Bos taurus Beta-mannosidase (MANBA)

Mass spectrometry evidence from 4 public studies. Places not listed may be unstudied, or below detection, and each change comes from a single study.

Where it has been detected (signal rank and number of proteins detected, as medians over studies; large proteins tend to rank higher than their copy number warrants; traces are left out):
  anterior pituitary: #840 of 3800 (1 study)
  testis: #1100 of 4400 (1 study)
  sperm: #880 of 1700 (1 study)

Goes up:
  small extracellular vesicles isolated by ultracentrifugation from foetal bovine serum | heat inactivation after EV depletion vs heat inactivation before EV depletion | 1.5x (n=3)